## PRP43 – Pre-mRNA-splicing factor ATP-dependent RNA helicase PRP43, Saccharomyces cerevisiae

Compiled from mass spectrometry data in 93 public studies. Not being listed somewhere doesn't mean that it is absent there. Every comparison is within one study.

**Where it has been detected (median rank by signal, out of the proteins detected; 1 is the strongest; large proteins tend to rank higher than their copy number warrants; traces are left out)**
- cultured cells; #720 of 3100 (79 studies, middle half 560 to 1000)
- meiotic cells; #1300 of 2600 (1 study)
- colonies; #1500 of 2500 (1 study)

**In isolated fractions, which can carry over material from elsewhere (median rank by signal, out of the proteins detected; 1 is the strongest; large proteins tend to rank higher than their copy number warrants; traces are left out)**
- cultured cells, chromatin; #56 of 4300 (2 studies, 55 to 57)
- cultured cells, pellet fraction (high molecular weight complexes); #66 of 830 (1 study)
- cultured cells, crude membranes; #190 of 3500 (1 study)
- cultured cells, 24,000 g pellet; #210 of 3400 (1 study)
- cultured cells, 78,000 g pellet; #230 of 2800 (1 study)
- cultured cells, 12,000 g pellet; #290 of 3600 (1 study)
- cultured cells, ER membranes, Rtn1 immunoisolation; #200 of 1600 (1 study)
- cultured cells, nucleus; #370 of 3400 (2 studies, 65 to 670)
- cultured cells, insoluble fraction; #380 of 3000 (2 studies, 370 to 390)
- cultured cells, 6,000 g pellet; #490 of 4000 (1 study)
- cultured cells, carbonate-washed membranes; #460 of 2900 (1 study)
- cultured cells, 1,000 g pellet; #570 of 3900 (1 study)
- cultured cells, soluble fraction; #590 of 2700 (2 studies, 540 to 640)
- cultured cells, 3,000 g pellet; #720 of 3900 (1 study)

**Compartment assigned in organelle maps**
- nucleus; yeast cells

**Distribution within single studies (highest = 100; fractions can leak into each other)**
- fractions of cultured cells: ER membranes, Rtn1 immunoisolation 100, crude membranes 50, whole 33, carbonate-washed membranes 29
- fractions of cultured cells: 24,000 g pellet 100, 78,000 g pellet 91, 12,000 g pellet 74, 6,000 g pellet 51, down to cytosol 17

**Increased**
- Saccharomyces cerevisiae cells | 2 h recovery vs YPE growth, wild type | 1.9-fold (n=3)

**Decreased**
- soluble fraction of Saccharomyces cerevisiae cultures | 46 °C for 30 min vs 25 °C | 9.9-fold (n=3)
- Saccharomyces cerevisiae cells in culture, treated with bortezomib | heat stress 37 °C for 30 min vs 25 °C, both with bortezomib | 1.5-fold (n=3)
- chromatin fraction of alpha-factor G1-arrested Saccharomyces cerevisiae cells | Zeocin vs untreated, in wild-type cells | 2.2-fold (n=3)
- Saccharomyces cerevisiae cells | Hsf1 depletion with Msn2/Msn4 deletion vs wild type, at 42 °C for 60 min | 1.8-fold (n=3)
- Saccharomyces cerevisiae cells | ethanol vs glucose as carbon source, wild type | 1.6-fold (n=4)

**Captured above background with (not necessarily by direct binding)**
- anti-myc immunoprecipitates from Saccharomyces cerevisiae cells | Nhp2-myc pull-down vs control pull-down | quantified only in Nhp2-myc IP (n=3)
- TAP-tag purifications from Saccharomyces cerevisiae cells vs total protein extract of Saccharomyces cerevisiae cells | Dhh1-TAP pull-down vs total extract | 25-fold (n=3)
- anti-Myc pull-downs from Saccharomyces cerevisiae cells | Myc-tagged N-terminal deletion Stm1 pull-down vs control pull-down | quantified only in Stm1 deltaN (n=3)
- TAP pull-downs from Saccharomyces cerevisiae BY4741 cells grown in YPD | Prp43-TAP pull-down vs untagged control pull-down | 330-fold (n=4)
- GFP-Trap pull-downs from baker's yeast cells | Pwp2-GFP pull-down vs GFP alone, both with empty vector | 3.1-fold (n=4)
- GFP-Trap pull-downs from baker's yeast cells | Pwp2-GFP pull-down vs GFP alone, both with b2-DHFR clogger induced | 2.8-fold (n=4)

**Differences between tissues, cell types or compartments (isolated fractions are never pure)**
- high-speed sedimentation fractions of cross-linked lysate of Saccharomyces cerevisiae cells expressing Myc-tagged Tpk3 | pellet vs supernatant fraction, unstressed | 33-fold higher (n=3)
- Saccharomyces cerevisiae cells expressing Elo3 bait grown in SCD complete medium | Elo3-isolated ER membranes vs whole cell lysate | 2.1-fold lower (n=3)
- Saccharomyces cerevisiae cells expressing Rtn1 bait grown in SCD complete medium | Rtn1-isolated ER membranes vs whole cell lysate | 1.9-fold lower (n=3)

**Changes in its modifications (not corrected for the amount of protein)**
- S8 phosphorylation (P53131): Saccharomyces cerevisiae wild-type cells grown in synthetic dextrose complete medium | nitrogen starvation vs exponential growth, wild type | 2.6-fold lower (n=6)